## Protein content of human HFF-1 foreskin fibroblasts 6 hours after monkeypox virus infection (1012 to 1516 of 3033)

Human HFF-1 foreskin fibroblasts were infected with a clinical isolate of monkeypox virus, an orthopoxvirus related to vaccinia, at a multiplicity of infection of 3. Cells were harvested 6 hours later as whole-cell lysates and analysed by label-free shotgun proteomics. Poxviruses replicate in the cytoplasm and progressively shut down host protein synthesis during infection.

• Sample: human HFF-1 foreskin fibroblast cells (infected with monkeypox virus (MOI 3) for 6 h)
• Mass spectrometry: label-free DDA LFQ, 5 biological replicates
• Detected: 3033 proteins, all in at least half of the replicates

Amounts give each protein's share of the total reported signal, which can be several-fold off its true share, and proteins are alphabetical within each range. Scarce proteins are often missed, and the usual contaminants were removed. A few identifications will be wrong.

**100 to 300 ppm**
• ADK, Adenosine kinase
• ARPC5L, Actin-related protein 2/3 complex subunit 5-like protein
• BRK1, Protein BRICK1
• COX6C, Cytochrome c oxidase subunit 6C
• CPNE3, Copine-3
• CSNK2A1/CSNK2A3, Casein kinase II subunit alpha
• DAB2, Disabled homolog 2
• DHX15, ATP-dependent RNA helicase DHX15
• EFTUD2, 116 kDa U5 small nuclear ribonucleoprotein component
• HNRNPH2, Heterogeneous nuclear ribonucleoprotein H2
• NDUFS1, NADH-ubiquinone oxidoreductase 75 kDa subunit, mitochondrial
• NEDD8, Ubiquitin-like protein NEDD8
• NSFL1C, NSFL1 cofactor p47
• PCYOX1, Prenylcysteine oxidase 1
• PNP, Purine nucleoside phosphorylase
• POGLUT3, Protein O-glucosyltransferase 3
• PPFIBP1, Liprin-beta-1
• RAB10, Ras-related protein Rab-10
• RO60, RNA-binding protein RO60
• SDCBP, Syntenin-1
• SLC25A1, Tricarboxylate transport protein, mitochondrial
• SMC3, Structural maintenance of chromosomes protein 3

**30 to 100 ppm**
• ABCE1, ATP-binding cassette sub-family E member 1
• ABCF1, ATP-binding cassette sub-family F member 1
• ABHD14B, Putative protein-lysine deacylase ABHD14B
• ABRACL, Costars family protein ABRACL
• ACAA2, 3-ketoacyl-CoA thiolase, mitochondrial
• ACBD3, Golgi resident protein GCP60
• ACP1, Low molecular weight phosphotyrosine protein phosphatase
• ACSL3, Fatty acid CoA ligase Acsl3
• ACSL4, Long-chain-fatty-acid--CoA ligase 4
• ACTR10, Actin-related protein 10
• ACTR1B, Beta-centractin
• ADAM10, Disintegrin and metalloproteinase domain-containing protein 10
• ADAR, Double-stranded RNA-specific adenosine deaminase
• ADI1, Acireductone dioxygenase
• ADNP, Activity-dependent neuroprotector homeobox protein
• ADSL, Adenylosuccinate lyase
• ADSS2, Adenylosuccinate synthetase isozyme 2
• AGPS, Alkyldihydroxyacetonephosphate synthase, peroxisomal
• AIFM1, Apoptosis-inducing factor 1, mitochondrial
• AIMP1, Aminoacyl tRNA synthase complex-interacting multifunctional protein 1
• AK3, GTP:AMP phosphotransferase AK3, mitochondrial
• ALDH1L2, Mitochondrial 10-formyltetrahydrofolate dehydrogenase
• ALYREF, THO complex subunit 4
• AMPD2, AMP deaminase 2
• ANKLE2, Ankyrin repeat and LEM domain-containing protein 2
• ANO10, Anoctamin-10
• AP1B1, AP-1 complex subunit beta-1
• AP1M1, AP-1 complex subunit mu-1
• AP3D1, AP-3 complex subunit delta-1
• APEH, Acylamino-acid-releasing enzyme
• API5, Apoptosis inhibitor 5
• APPL2, DCC-interacting protein 13-beta
• ARF5, ADP-ribosylation factor 5
• ARFIP1, Arfaptin-1
• ARHGEF1, Rho guanine nucleotide exchange factor 1
• ARHGEF2, Rho guanine nucleotide exchange factor 2
• ARL1, ADP-ribosylation factor-like protein 1
• ARL3, ADP-ribosylation factor-like protein 3
• ARPC1A, Actin-related protein 2/3 complex subunit 1A
• ASAH1, Acid ceramidase
• ASS1, Argininosuccinate synthase
• ATAD3A, ATPase family AAA domain-containing protein 3A
• ATE1, Arginyl-tRNA--protein transferase 1
• ATP2B1, Plasma membrane calcium-transporting ATPase 1
• ATP5F1C, ATP synthase F(1) complex subunit gamma, mitochondrial
• ATP5MF, ATP synthase F(0) complex subunit f, mitochondrial
• ATP5PD, ATP synthase peripheral stalk subunit d, mitochondrial
• ATP6V0D1, V-type proton ATPase subunit d 1
• ATP6V1D, V-type proton ATPase subunit D
• ATP6V1F, V-type proton ATPase subunit F
• ATP6V1G1, V-type proton ATPase subunit G 1
• BAX, Apoptosis regulator BAX
• BCAT1, Branched-chain-amino-acid aminotransferase, cytosolic
• BOLA2, BolA-like protein 2
• BPNT2, Golgi-resident adenosine 3',5'-bisphosphate 3'-phosphatase
• BUB3, Mitotic checkpoint protein BUB3
• BZW1, eIF5-mimic protein 2
• BZW2, eIF5-mimic protein 1
• CAB39, Calcium-binding protein 39
• CACYBP, Calcyclin-binding protein
• CAP2, Adenylyl cyclase-associated protein 2
• CAPG, Macrophage-capping protein
• CBFB, Core-binding factor subunit beta
• CBR3, Carbonyl reductase [NADPH] 3
• CCAR2, Cell cycle and apoptosis regulator protein 2
• CCDC124, Coiled-coil domain-containing protein 124
• CCN1, CCN family member 1
• CCN2, CCN family member 2
• CD109, CD109 antigen
• CDC42BPB, Serine/threonine-protein kinase MRCK beta
• CDC5L, Cell division cycle 5-like protein
• CDO1, Cysteine dioxygenase type 1
• CDV3, Protein CDV3 homolog
• CEP170, Centrosomal protein of 170 kDa
• CERS2, Ceramide synthase 2
• CHCHD3, MICOS complex subunit MIC19
• CHD4, Chromodomain-helicase-DNA-binding protein 4
• CLINT1, Clathrin interactor 1
• CLPTM1, Putative lipid scramblase CLPTM1
• CNBP, CCHC-type zinc finger nucleic acid binding protein
• CNP, 2',3'-cyclic-nucleotide 3'-phosphodiesterase
• COL3A1, Collagen alpha-1(III) chain
• COL5A1, Collagen alpha-1(V) chain
• COPS5, COP9 signalosome complex subunit 5
• COPS7A, COP9 signalosome complex subunit 7a
• COPZ1, Coatomer subunit zeta-1
• COX17, Cytochrome c oxidase copper chaperone
• COX5B, Cytochrome c oxidase subunit 5B, mitochondrial
• COX6A1, Cytochrome c oxidase subunit 6A1, mitochondrial
• COX7A2, Cytochrome c oxidase subunit 7A2, mitochondrial
• CPNE1, Copine-1
• CPT1A, Carnitine O-palmitoyltransferase 1, liver isoform
• CRK, Adapter molecule crk
• CSDE1, Cold shock domain-containing protein E1
• CSNK2A2, Casein kinase II subunit alpha'
• CSNK2B, Casein kinase II subunit beta
• CTBP1, C-terminal-binding protein 1
• CTSL, Procathepsin L
• CTSZ, Cathepsin Z
• CYB5R2, NADH-cytochrome b5 reductase 2
• CYFIP1, Cytoplasmic FMR1-interacting protein 1
• CZIB, CXXC motif containing zinc binding protein
• DDX46, Probable ATP-dependent RNA helicase DDX46
• DECR1, 2,4-dienoyl-CoA reductase [(3E)-enoyl-CoA-producing], mitochondrial
• DEK, Protein DEK
• DHRS7, Dehydrogenase/reductase SDR family member 7
• DIAPH1, Protein diaphanous homolog 1
• DNAJA2, DnaJ homolog subfamily A member 2
• DNAJB1, DnaJ homolog subfamily B member 1
• DNAJC11, DnaJ homolog subfamily C member 11
• DNAJC3, DnaJ homolog subfamily C member 3
• DNMBP, Dynamin-binding protein
• DNMT1, DNA (cytosine-5)-methyltransferase 1
• DNPEP, Aspartyl aminopeptidase
• DOCK7, Dedicator of cytokinesis protein 7
• DPP4, Dipeptidyl peptidase 4
• DPP7, Dipeptidyl peptidase 2
• DTYMK, Thymidylate kinase
• DUT, Deoxyuridine 5'-triphosphate nucleotidohydrolase, mitochondrial
• DYNLRB1, Dynein light chain roadblock-type 1
• DYNLT1, Dynein light chain Tctex-type 1
• DYNLT3, Dynein light chain Tctex-type 3
• EDC4, Enhancer of mRNA-decapping protein 4
• EGFR, Epidermal growth factor receptor
• EHD4, EH domain-containing protein 4
• EIF2A, Eukaryotic translation initiation factor 2A
• EIF2AK2, Interferon-induced, double-stranded RNA-activated protein kinase
• EIF3J, Eukaryotic translation initiation factor 3 subunit J
• EIF4A2, Eukaryotic initiation factor 4A-II
• EIF4A3, Eukaryotic initiation factor 4A-III
• EIF4E, Eukaryotic translation initiation factor 4E
• EIF5B, Eukaryotic translation initiation factor 5B
• ELOB, Elongin-B
• EMC1, ER membrane protein complex subunit 1
• ENO2, Gamma-enolase
• ERLIN1, Erlin-1
• ERLIN2, Erlin-2
• ETFA, Electron transfer flavoprotein subunit alpha, mitochondrial
• ETFB, Electron transfer flavoprotein subunit beta
• EWSR1, RNA-binding protein EWS
• EXOC4, Exocyst complex component 4
• FABP3, Fatty acid-binding protein, heart
• FAF2, FAS-associated factor 2
• FAH, Fumarylacetoacetase
• FAM3C, Protein FAM3C
• FAP, Prolyl endopeptidase FAP
• FHL3, Four and a half LIM domains protein 3
• FILIP1L, Filamin A-interacting protein 1-like
• FKBP2, Peptidyl-prolyl cis-trans isomerase FKBP2
• FKBP7, Peptidyl-prolyl cis-trans isomerase FKBP7
• FLII, Protein flightless-1 homolog
• FLOT1, Flotillin-1
• FLOT2, Flotillin-2
• FRMD6, FERM domain-containing protein 6
• FSTL1, Follistatin-related protein 1
• FUBP3, Far upstream element-binding protein 3
• FXR1, RNA-binding protein FXR1
• GAA, Lysosomal alpha-glucosidase
• GABARAPL1/GABARAP, Gamma-aminobutyric acid receptor-associated protein-like 1
• GALNT2, Polypeptide N-acetylgalactosaminyltransferase 2
• GCLM, Glutamate--cysteine ligase regulatory subunit
• GET3, ATPase GET3
• GFM1, Elongation factor G, mitochondrial
• GFUS, GDP-L-fucose synthase
• GIPC1, PDZ domain-containing protein GIPC1
• GLB1, Beta-galactosidase
• GLOD4, Glyoxalase domain-containing protein 4
• GLRX3, Glutaredoxin-3
• GMFB, Glia maturation factor beta
• GMPPA, Mannose-1-phosphate guanylyltransferase regulatory subunit alpha
• GMPPB, Mannose-1-phosphate guanylyltransferase catalytic subunit beta
• GNA13, Guanine nucleotide-binding protein subunit alpha-13
• GNAQ, Guanine nucleotide-binding protein G(q) subunit alpha
• GNAS, Guanine nucleotide-binding protein G(s) subunit alpha isoforms short
• GOLGB1, Golgin subfamily B member 1
• GORASP2, Golgi reassembly-stacking protein 2
• GPC1, Glypican-1
• GPNMB, Transmembrane glycoprotein NMB
• GPS1, COP9 signalosome complex subunit 1
• GPX7, Glutathione peroxidase 7
• GSR, Glutathione reductase, mitochondrial
• GSTK1, Glutathione S-transferase kappa 1
• GSTM2, Glutathione S-transferase Mu 2
• GTF2I, General transcription factor II-I
• GYG1, Glycogenin-1
• HADH, Hydroxyacyl-coenzyme A dehydrogenase, mitochondrial
• HBS1L, HBS1-like protein
• HEBP1, Heme-binding protein 1
• HEBP2, Heme-binding protein 2
• HIP1, Huntingtin-interacting protein 1
• HK2, Hexokinase-2
• HLA-B, HLA class I histocompatibility antigen, B alpha chain
• HMGA2, High mobility group protein HMGI-C
• HMOX1, Heme oxygenase 1
• HNRNPLL, Heterogeneous nuclear ribonucleoprotein L-like
• HOOK3, Protein Hook homolog 3
• HPCAL1, Hippocalcin-like protein 1
• HRAS, GTPase HRas
• HSD17B10, 3-hydroxyacyl-CoA dehydrogenase type-2
• HUWE1, E3 ubiquitin-protein ligase HUWE1
• IARS2, Isoleucine--tRNA ligase, mitochondrial
• IDE, Insulin-degrading enzyme
• IDUA, Alpha-L-iduronidase
• IGF2BP1, Insulin-like growth factor 2 mRNA-binding protein 1
• IGF2BP2, Insulin-like growth factor 2 mRNA-binding protein 2
• IGFBP5, Insulin-like growth factor-binding protein 5
• IKBKB, Inhibitor of nuclear factor kappa-B kinase subunit beta
• INF2, Inverted formin-2
• ITGAV, Integrin alpha-V
• ITGB5, Integrin beta-5
• IVD, Isovaleryl-CoA dehydrogenase, mitochondrial
• KANK2, KN motif and ankyrin repeat domain-containing protein 2
• KPNA3, Importin subunit alpha-4
• KPNA6, Importin subunit alpha-7
• LAMB1, Laminin subunit beta-1
• LAMTOR1, Ragulator complex protein LAMTOR1
• LAMTOR3, Ragulator complex protein LAMTOR3
• LAMTOR5, Ragulator complex protein LAMTOR5
• LARP1, La-related protein 1
• LARP4, La-related protein 4
• LARS1, Leucine--tRNA ligase, cytoplasmic
• LEMD2, LEM domain-containing protein 2
• LONP1, Lon protease homolog, mitochondrial
• LOX, Protein-lysine 6-oxidase
• LOXL2, Lysyl oxidase homolog 2
• LSM2, U6 snRNA-associated Sm-like protein LSm2
• LSM8, U6 snRNA-associated Sm-like protein LSm8
• LYPLA1, Acyl-protein thioesterase 1
• MACF1, Microtubule-actin cross-linking factor 1, isoforms 1/2/3/4/5
• MAGED2, Melanoma-associated antigen D2
• MAP2K1, Dual specificity mitogen-activated protein kinase kinase 1
• MAP2K3, Dual specificity mitogen-activated protein kinase kinase 3
• MAP4K4, Mitogen-activated protein kinase kinase kinase kinase 4
• MAPK14, Mitogen-activated protein kinase 14
• MAT2B, Methionine adenosyltransferase 2 subunit beta
• MBOAT7, Membrane-bound acylglycerophosphatidylinositol O-acyltransferase MBOAT7
• MCM2, DNA replication licensing factor MCM2
• MCM3, DNA replication licensing factor MCM3
• MCM4, DNA replication licensing factor MCM4
• MCM6, DNA replication licensing factor MCM6
• MCM7, DNA replication licensing factor MCM7
• ME1, NADP-dependent malic enzyme
• MEAK7, MTOR-associated protein MEAK7
• MEMO1, Protein MEMO1
• METAP1, Methionine aminopeptidase 1
• METAP2, Methionine aminopeptidase 2
• MEX3D, RNA-binding protein MEX3D
• MICAL1, [F-actin]-monooxygenase MICAL1
• MICOS10, MICOS complex subunit MIC10
• MLEC, Malectin
• MMGT1, ER membrane protein complex subunit 5
• MMP1, Interstitial collagenase
• MMS19, MMS19 nucleotide excision repair protein homolog
• MSRB3, Methionine-R-sulfoxide reductase B3
• MTAP, S-methyl-5'-thioadenosine phosphorylase
• MTCH2, Mitochondrial carrier homolog 2
• MTDH, Protein LYRIC
• MXRA8, Matrix remodeling-associated protein 8
• MYADM, Myeloid-associated differentiation marker
• MYO5A, Unconventional myosin-Va
• MYO6, Unconventional myosin-VI
• NAA15, N-alpha-acetyltransferase 15, NatA auxiliary subunit
• NAA50, N-alpha-acetyltransferase 50
• NCBP1, Nuclear cap-binding protein subunit 1
• NCLN, BOS complex subunit NCLN
• NDRG3, Protein NDRG3
• NDUFA10, NADH dehydrogenase [ubiquinone] 1 alpha subcomplex subunit 10, mitochondrial
• NDUFA13, NADH dehydrogenase [ubiquinone] 1 alpha subcomplex subunit 13
• NDUFA4, Cytochrome c oxidase subunit NDUFA4
• NDUFA5, NADH dehydrogenase [ubiquinone] 1 alpha subcomplex subunit 5
• NDUFA8, NADH dehydrogenase [ubiquinone] 1 alpha subcomplex subunit 8
• NDUFB10, NADH dehydrogenase [ubiquinone] 1 beta subcomplex subunit 10
• NDUFS5, NADH dehydrogenase [ubiquinone] iron-sulfur protein 5
• NDUFV1, NADH dehydrogenase [ubiquinone] flavoprotein 1, mitochondrial
• NEK7, Serine/threonine-protein kinase Nek7
• NHLRC2, NHL repeat-containing protein 2
• NMT1, Glycylpeptide N-tetradecanoyltransferase 1
• NNT, NAD(P) transhydrogenase, mitochondrial
• NOMO2/NOMO3, BOS complex subunit NOMO2
• NRBP1, Nuclear receptor-binding protein
• NRDC, Nardilysin
• NRP1, Neuropilin-1
• NSUN2, RNA cytosine C(5)-methyltransferase NSUN2
• NT5C2, Cytosolic purine 5'-nucleotidase
• NUDT21, Cleavage and polyadenylation specificity factor subunit 5
• NUDT5, ADP-sugar pyrophosphatase
• NUMA1, Nuclear mitotic apparatus protein 1
• NUP153, Nuclear pore complex protein Nup153
• NUP50, Nuclear pore complex protein Nup50
• NUP62, Nuclear pore glycoprotein p62
• NUP93, Nuclear pore complex protein Nup93
• NUP98, Nuclear pore complex protein Nup98-Nup96
• OCIAD1, OCIA domain-containing protein 1
• OPTN, Optineurin
• OSTF1, Osteoclast-stimulating factor 1
• OXSR1, Serine/threonine-protein kinase OSR1
• P3H3, Prolyl 3-hydroxylase 3
• PACSIN2, Protein kinase C and casein kinase substrate in neurons protein 2
• PAFAH1B3, Platelet-activating factor acetylhydrolase IB subunit alpha1
• PAPSS1, Bifunctional 3'-phosphoadenosine 5'-phosphosulfate synthase 1
• PARP1, Poly [ADP-ribose] polymerase 1
• PCNP, PEST proteolytic signal-containing nuclear protein
• PCYT1A, Choline-phosphate cytidylyltransferase A
• PDCD10, Programmed cell death protein 10
• PDCD6, Programmed cell death protein 6
• PDHA1, Pyruvate dehydrogenase E1 component subunit alpha, somatic form, mitochondrial
• PDIA5, Protein disulfide-isomerase A5
• PDLIM2, PDZ and LIM domain protein 2
• PFAS, Phosphoribosylformylglycinamidine synthase
• PFDN1, Prefoldin subunit 1
• PFDN5, Prefoldin subunit 5
• PFDN6, Prefoldin subunit 6
• PFN2, Profilin-2
• PGM1, Phosphoglucomutase-1
• PGM2, Phosphopentomutase
• PGRMC2, Membrane-associated progesterone receptor component 2
• PIN1, Peptidyl-prolyl cis-trans isomerase NIMA-interacting 1
• PITPNA, Phosphatidylinositol transfer protein alpha isoform
• PITPNB, Phosphatidylinositol transfer protein beta isoform
• PKD2, Polycystin-2
• PLXNB2, Plexin-B2
• PMPCA, Mitochondrial-processing peptidase subunit alpha
• POFUT1, GDP-fucose protein O-fucosyltransferase 1
• POTEE/POTEF, POTE ankyrin domain family member E
• PPA2, Inorganic pyrophosphatase 2, mitochondrial
• PPM1F, Protein phosphatase 1F
• PPM1G, Protein phosphatase 1G
• PPME1, Protein phosphatase methylesterase 1
• PPP1R18, Phostensin
• PPP1R2/PPP1R2B, Protein phosphatase inhibitor 2
• PPP1R7, Protein phosphatase 1 regulatory subunit 7
• PPP2R5D, Serine/threonine-protein phosphatase 2A 56 kDa regulatory subunit delta isoform
• PPP3CA, Protein phosphatase 3 catalytic subunit alpha
• PPP3CB, Serine/threonine-protein phosphatase 2B catalytic subunit beta isoform
• PPP5C, Serine/threonine-protein phosphatase 5
• PRKACA, cAMP-dependent protein kinase catalytic subunit alpha
• PRKAR2A, cAMP-dependent protein kinase type II-alpha regulatory subunit
• PRMT1, Protein arginine N-methyltransferase 1
• PRPF6, Pre-mRNA-processing factor 6
• PRPF8, Pre-mRNA-processing-splicing factor 8
• PRRC2C, Protein PRRC2C
• PSMD12, 26S proteasome non-ATPase regulatory subunit 12
• PSMD4, 26S proteasome non-ATPase regulatory subunit 4
• PTK7, Inactive tyrosine-protein kinase 7
• PTPA, Serine/threonine-protein phosphatase 2A activator
• PTPN1, Tyrosine-protein phosphatase non-receptor type 1
• PXDN, Peroxidasin homolog
• PYCARD, Apoptosis-associated speck-like protein containing a CARD
• PYCR1, Pyrroline-5-carboxylate reductase 1, mitochondrial
• RAB21, Ras-related protein Rab-21
• RAB8A, Ras-related protein Rab-8A
• RAI14, Ankycorbin
• RALA, Ras-related protein Ral-A
• RALB, Ras-related protein Ral-B
• RANBP3, Ran-binding protein 3
• RAP1GDS1, Rap1 GTPase-GDP dissociation stimulator 1
• RBM39, RNA-binding protein 39
• RBM4, RNA-binding protein 4
• RCC1, Regulator of chromosome condensation
• RCN2, Reticulocalbin-2
• RDX, Radixin
• RECQL, ATP-dependent DNA helicase Q1
• REEP5, Receptor expression-enhancing protein 5
• REXO2, Oligoribonuclease, mitochondrial
• RHOG, Rho-related GTP-binding protein RhoG
• RIC8A, Chaperone Ric-8A
• ROCK2, Rho-associated protein kinase 2
• RPF2, Ribosome production factor 2 homolog
• RPL13A, Large ribosomal subunit protein uL13
• RPL22L1, Ribosomal protein eL22-like
• RPL26L1, Ribosomal protein uL24-like
• RPL36AL, Ribosomal protein eL42-like
• RPL38, Large ribosomal subunit protein eL38
• RPS4Y1, Small ribosomal subunit protein eS4, Y isoform 1
• RRAS, Ras-related protein R-Ras
• SAE1, SUMO-activating enzyme subunit 1
• SARNP, SAP domain-containing ribonucleoprotein
• SCPEP1, Retinoid-inducible serine carboxypeptidase
• SEC11A, Signal peptidase complex catalytic subunit SEC11A
• SEC24C, Protein transport protein Sec24C
• SEC62, Translocation protein SEC62
• SEC63, Translocation protein SEC63 homolog
• SEMA7A, Semaphorin-7A
• SERPINB1, Leukocyte elastase inhibitor
• SERPINB8, Serpin B8
• SF1, Splicing factor 1
• SF3A1, Splicing factor 3A subunit 1
• SF3A3, Splicing factor 3A subunit 3
• SF3B2, Splicing factor 3B subunit 2
• SF3B3, Splicing factor 3B subunit 3
• SFXN1, Sideroflexin-1
• SH3GLB1, Endophilin-B1
• SH3KBP1, SH3 domain-containing kinase-binding protein 1
• SKIC3, Superkiller complex protein 3
• SKP1, S-phase kinase-associated protein 1
• SLK, STE20-like serine/threonine-protein kinase
• SMARCD1, SWI/SNF-related matrix-associated actin-dependent regulator of chromatin subfamily D member 1
• SNAP23, Synaptosomal-associated protein 23
• SNRPA, U1 small nuclear ribonucleoprotein A
• SNRPA1, U2 small nuclear ribonucleoprotein A'
• SNRPC, U1 small nuclear ribonucleoprotein C
• SNRPE, Small nuclear ribonucleoprotein E
• SNX1, Sorting nexin-1
• SNX18, Sorting nexin-18
• SNX2, Sorting nexin-2
• SNX5, Sorting nexin-5
• SNX6, Sorting nexin-6
• SPATS2L, SPATS2-like protein
• SPTLC1, Serine palmitoyltransferase 1
• SQOR, Sulfide:quinone oxidoreductase, mitochondrial
• SRI, Sorcin
• SRP54, Signal recognition particle subunit SRP54
• SRP9, Signal recognition particle 9 kDa protein
• SRPRB, Signal recognition particle receptor subunit beta
• SRRM2, Serine/arginine repetitive matrix protein 2
• SRSF5, Serine/arginine-rich splicing factor 5
• SRXN1, Sulfiredoxin-1
• STAT3, Signal transducer and activator of transcription 3
• STOML2, Stomatin-like protein 2, mitochondrial
• SUCLA2, Succinate--CoA ligase [ADP-forming] subunit beta, mitochondrial
• SUCLG1, Succinate--CoA ligase [ADP/GDP-forming] subunit alpha, mitochondrial
• SUGT1, Protein SGT1 homolog
• SULF1, Extracellular sulfatase Sulf-1
• SUPT16H, FACT complex subunit SPT16
• SWAP70, Switch-associated protein 70
• TBL2, Transducin beta-like protein 2
• TGFBI, Transforming growth factor-beta-induced protein ig-h3
• TIAL1, Nucleolysin TIAR
• TIMP1, Metalloproteinase inhibitor 1
• TIPRL, TIP41-like protein
• TJP1, Tight junction protein 1
• TJP2, Tight junction protein 2
• TM9SF2, Transmembrane 9 superfamily member 2
• TM9SF3, Transmembrane 9 superfamily member 3
• TMEM214, Transmembrane protein 214
• TMEM41B, Transmembrane protein 41B
• TMPO, Lamina-associated polypeptide 2, isoform alpha
• TMX1, Thioredoxin-related transmembrane protein 1
• TNKS1BP1, 182 kDa tankyrase-1-binding protein
• TNS1, Tensin-1
• TNS3, Tensin-3
• TOMM34, Mitochondrial import receptor subunit TOM34
• TOMM70, Mitochondrial import receptor subunit TOM70
• TOR4A, Torsin-4A
• TPP2, Tripeptidyl-peptidase 2
• TPR, Nucleoprotein TPR
• TRIP12, E3 ubiquitin-protein ligase TRIP12
• TSG101, Tumor susceptibility gene 101 protein
• TTC1, Tetratricopeptide repeat protein 1
• TTLL12, Tubulin--tyrosine ligase-like protein 12
• TUBA1C, Tubulin alpha-1C chain
• TWF1, Twinfilin-1
• TXNDC17, Thioredoxin domain-containing protein 17
• TXNL1, Thioredoxin-like protein 1
• U2AF1, Splicing factor U2AF 35 kDa subunit
• UAP1L1, UDP-N-acetylhexosamine pyrophosphorylase-like protein 1
• UBA5, Ubiquitin-like modifier-activating enzyme 5
• UBE2I, SUMO-conjugating enzyme UBC9
• UBE2K, Ubiquitin-conjugating enzyme E2 K
• UBE2L6, Ubiquitin/ISG15-conjugating enzyme E2 L6
• UBR4, E3 ubiquitin-protein ligase UBR4
• UBXN1, UBX domain-containing protein 1
• UBXN7, UBX domain-containing protein 7
• UCHL3, Ubiquitin carboxyl-terminal hydrolase isozyme L3
• UFM1, Ubiquitin-fold modifier 1
• UNC45A, Protein unc-45 homolog A
• UPF1, Regulator of nonsense transcripts 1
• UQCRFS1/UQCRFS1P1, Cytochrome b-c1 complex subunit Rieske, mitochondrial
• UTRN, Utrophin
• VAMP3, Vesicle-associated membrane protein 3
• VASN, Vasorin
• VPS26A, Vacuolar protein sorting-associated protein 26A
• VPS4A, Vacuolar protein sorting-associated protein 4A
• VPS4B, Vacuolar protein sorting-associated protein 4B
• VTA1, Vacuolar protein sorting-associated protein VTA1 homolog
• WASHC2A, WASH complex subunit 2A
• WDR77, Methylosome protein WDR77
• WNT5A, Protein Wnt-5a
• XPNPEP1, Xaa-Pro aminopeptidase 1
• YAP1, Transcriptional coactivator YAP1
• YIPF5, Protein YIPF5
• YTHDF3, YTH domain-containing family protein 3
• ZMPSTE24, CAAX prenyl protease 1 homolog